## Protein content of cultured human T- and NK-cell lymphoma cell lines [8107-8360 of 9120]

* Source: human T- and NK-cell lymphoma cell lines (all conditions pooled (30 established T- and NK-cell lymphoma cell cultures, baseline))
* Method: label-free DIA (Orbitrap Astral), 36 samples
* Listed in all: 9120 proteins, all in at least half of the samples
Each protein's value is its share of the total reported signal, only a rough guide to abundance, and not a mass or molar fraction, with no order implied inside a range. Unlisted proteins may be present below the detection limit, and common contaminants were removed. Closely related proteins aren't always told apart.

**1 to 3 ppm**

| gene | protein id |
| --- | --- |
| ABCB10 | Q9NRK6 |
| ABCC5 | O15440 |
| ABHD3 | Q8WU67 |
| ACOT2 | P49753 |
| ACVR1 | Q04771 |
| ADCY7 | P51828 |
| AEN | Q8WTP8 |
| AFF2 | P51816 |
| AGRN | O00468 |
| AGT | P01019 |
| AKNA | Q7Z591 |
| ALDH1L1 | O75891 |
| ALS2 | Q96Q42 |
| ANKRD36C | Q5JPF3 |
| ARL13B | Q3SXY8 |
| ARL16 | Q0P5N6 |
| ASH1L | Q9NR48 |
| ATP11A | P98196 |
| ATP7A | Q04656 |
| ATRN | O75882 |
| BBS4 | Q96RK4 |
| BCL2L2 | Q92843 |
| BRF2 | Q9HAW0 |
| BTN2A1 | Q7KYR7 |
| BTRC | Q9Y297 |
| C4orf33 | Q8N1A6 |
| C8orf76 | Q96K31 |
| CAMTA2 | O94983 |
| CARD17P | Q5XLA6 |
| CASP8AP2 | Q9UKL3 |
| CAVIN3 | Q969G5 |
| CCDC110 | Q8TBZ0 |
| CCDC138 | Q96M89 |
| CCDC14 | Q49A88 |
| CCDC51 | Q96ER9 |
| CCNE2 | O96020 |
| CCNF | P41002 |
| CCNG1 | P51959 |
| CD68 | P34810 |
| CDK18 | Q07002 |
| CELSR3 | Q9NYQ7 |
| CEP164 | Q9UPV0 |
| CEP63 | Q96MT8 |
| CEP83 | Q9Y592 |
| CSNK1G2 | P78368 |
| CTSW | P56202 |
| CYP2U1 | Q7Z449 |
| DELE1 | Q14154 |
| DMTF1 | Q9Y222 |
| DNAL4 | O96015 |
| DNMT3A | Q9Y6K1 |
| DOP1A | Q5JWR5 |
| DUSP4 | Q13115 |
| DYNC2LI1 | Q8TCX1 |
| DZIP3 | Q86Y13 |
| E2F2 | Q14209 |
| E4F1 | Q66K89 |
| ECSIT | Q9BQ95 |
| EFCAB14 | O75071 |
| ELK4 | P28324 |
| ELOVL4 | Q9GZR5 |
| ENOX2 | Q16206 |
| ENTR1 | Q96C92 |
| EPHA7 | Q15375 |
| ESCO1 | Q5FWF5 |
| EXTL3 | O43909 |
| F2R | P25116 |
| FAM83H | Q6ZRV2 |
| FASTK | Q14296 |
| FBN1 | P35555 |
| FBXL14 | Q8N1E6 |
| FBXW8 | Q8N3Y1 |
| FYN | P06241 |
| GAB3 | Q8WWW8 |
| GIMAP2 | Q9UG22 |
| GNAI1 | P63096 |
| GNPTAB | Q3T906 |
| GPR155 | Q7Z3F1 |
| GPR89A/GPR89B | B7ZAQ6 |
| GTDC1 | Q4AE62 |
| HACE1 | Q8IYU2 |
| HAGHL | Q6PII5 |
| HFE | Q30201 |
| HMGCR | P04035 |
| HMGXB3 | Q12766 |
| HS6ST1 | O60243 |
| IDNK | Q5T6J7 |
| IFT140 | Q96RY7 |
| IFT80 | Q9P2H3 |
| IL12RB1 | P42701 |
| IL17RA | Q96F46 |
| IRAK3 | Q9Y616 |
| ITGAE | P38570 |
| JARID2 | Q92833 |
| JUP | P14923 |
| KBTBD7 | Q8WVZ9 |
| KLF10 | Q13118 |
| KLHL13 | Q9P2N7 |
| KLHL36 | Q8N4N3 |
| KMT5C | Q86Y97 |
| LAMA2 | P24043 |
| LCORL | Q8N3X6 |
| LETMD1 | Q6P1Q0 |
| LMBR1 | Q8WVP7 |
| LTBP4 | Q8N2S1 |
| LYSMD3 | Q7Z3D4 |
| MAGI2 | Q86UL8 |
| MAML1 | Q92585 |
| MAML3 | Q96JK9 |
| MAP3K11 | Q16584 |
| MAPT | P10636 |
| MDM4 | O15151 |
| MET | P08581 |
| MFSD9 | Q8NBP5 |
| MIDN | Q504T8 |
| MOB3C | Q70IA8 |
| MPND | Q8N594 |
| MREG | Q8N565 |
| MVB12B | Q9H7P6 |
| MYADM | Q96S97 |
| MYO9A | B2RTY4 |
| MYSM1 | Q5VVJ2 |
| NBPF26 | B4DH59 |
| NDUFB6 | O95139 |
| NEK2 | P51955 |
| NEXN | Q0ZGT2 |
| NIPA2 | Q8N8Q9 |
| NLRC5 | Q86WI3 |
| NME4 | O00746 |
| NR2C2 | P49116 |
| NRP1 | O14786 |
| OTUD3 | Q5T2D3 |
| P2RY8 | Q86VZ1 |
| P3H4 | Q92791 |
| PFKFB2 | O60825 |
| PHACTR1 | Q9C0D0 |
| PHF1 | O43189 |
| PHF11 | Q9UIL8 |
| PHF13 | Q86YI8 |
| PIMREG | Q9BSJ6 |
| PKNOX1 | P55347 |
| PLEKHA7 | Q6IQ23 |
| PLEKHG2 | Q9H7P9 |
| PLK4 | O00444 |
| PLPP6 | Q8IY26 |
| PLXNA3 | P51805 |
| POLI | Q9UNA4 |
| PPM1K | Q8N3J5 |
| PPM1L | Q5SGD2 |
| PPP1R37 | O75864 |
| PPRC1 | Q5VV67 |
| PRADC1 | Q9BSG0 |
| PRDM1 | O75626 |
| PRDM2 | Q13029 |
| PRICKLE3 | O43900 |
| PTPN4 | P29074 |
| RAB12 | Q6IQ22 |
| RAD54L | Q92698 |
| RALGDS | Q12967 |
| RASSF2 | P50749 |
| REEP2 | Q9BRK0 |
| RGL2 | O15211 |
| RIT1 | Q92963 |
| RMND5B | Q96G75 |
| RNF111 | Q6ZNA4 |
| RNFT1 | Q5M7Z0 |
| RPGRIP1L | Q68CZ1 |
| RRAS | P10301 |
| RXYLT1 | Q9Y2B1 |
| S100A9 | P06702 |
| S100P | P25815 |
| SAMTOR | Q1RMZ1 |
| SESN1 | Q9Y6P5 |
| SFR1 | Q86XK3 |
| SFXN4 | Q6P4A7 |
| SH3BP2 | P78314 |
| SH3PXD2A | Q5TCZ1 |
| SIMC1 | Q8NDZ2 |
| SIRT6 | Q8N6T7 |
| SIRT7 | Q9NRC8 |
| SLC17A5 | Q9NRA2 |
| SLC25A46 | Q96AG3 |
| SLC26A2 | P50443 |
| SLC35D1 | Q9NTN3 |
| SLC35E2B | P0CK96 |
| SLC41A3 | Q96GZ6 |
| SLC9A7 | Q96T83 |
| SMPD2 | O60906 |
| SNAP25 | P60880 |
| SORBS1 | Q9BX66 |
| SPA17 | Q15506 |
| SPTLC3 | Q9NUV7 |
| SS18L1 | O75177 |
| SSBP2 | P81877 |
| ST3GAL2 | Q16842 |
| STARD4 | Q96DR4 |
| STK16 | O75716 |
| SUOX | P51687 |
| TCF20 | Q9UGU0 |
| TCF7 | P36402 |
| TCIRG1 | Q13488 |
| TEC | P42680 |
| TFAP4 | Q01664 |
| TFDP2 | Q14188 |
| TGIF2 | Q9GZN2 |
| TIMM21 | Q9BVV7 |
| TIMMDC1 | Q9NPL8 |
| TLN2 | Q9Y4G6 |
| TLNRD1 | Q9H1K6 |
| TM2D3 | Q9BRN9 |
| TMCO4 | Q5TGY1 |
| TMEM168 | Q9H0V1 |
| TMEM39A | Q9NV64 |
| TMEM63A | O94886 |
| TMEM65 | Q6PI78 |
| TNC | P24821 |
| TRB | P0DSE2 |
| TRIM36 | Q9NQ86 |
| TRIM46 | Q7Z4K8 |
| TRIM8 | Q9BZR9 |
| TRPS1 | Q9UHF7 |
| TSPAN31 | Q12999 |
| TTLL4 | Q14679 |
| TULP3 | O75386 |
| USP18 | Q9UMW8 |
| UTY | O14607 |
| VCAM1 | P19320 |
| VGLL3 | A8MV65 |
| VOPP1 | Q96AW1 |
| WDR19 | Q8NEZ3 |
| XAF1 | Q6GPH4 |
| XPA | P23025 |
| XPR1 | Q9UBH6 |
| YJU2B | P13994 |
| ZBTB24 | O43167 |
| ZC3H12A | Q5D1E8 |
| ZDHHC7 | Q9NXF8 |
| ZFYVE28 | Q9HCC9 |
| ZMAT3 | Q9HA38 |
| ZMYM1 | Q5SVZ6 |
| ZNF148 | Q9UQR1 |
| ZNF417 | Q8TAU3 |
| ZNF512B | Q96KM6 |
| ZNF589 | Q86UQ0 |
| ZNF616 | Q08AN1 |
| ZNF618 | Q5T7W0 |
| ZNF624 | Q9P2J8 |
| ZNF696 | Q9H7X3 |
| ZNF776 | Q68DI1 |
| ZNF91 | Q05481 |
| ZSWIM1 | Q9BR11 |
| ZSWIM3 | Q96MP5 |
| ZXDC | Q2QGD7 |
| ZZZ3 | Q8IYH5 |